== AQP3 (Plasma membrane intrinsic protein) in Triticum aestivum [A7J2I2] ==

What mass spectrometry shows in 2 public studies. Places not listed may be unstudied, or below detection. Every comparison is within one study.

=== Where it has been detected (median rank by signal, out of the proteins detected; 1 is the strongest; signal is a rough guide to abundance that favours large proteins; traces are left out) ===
- root | rank 860 of 6100 (1 study)
- leaf | rank 1400 of 4100 (1 study)

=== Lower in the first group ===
- drought (20% PEG-6000, 8 days) vs control, in leaves of hydroponically grown wheat seedlings (cultivar Leningradskaya 6): 2.3-fold (n=3)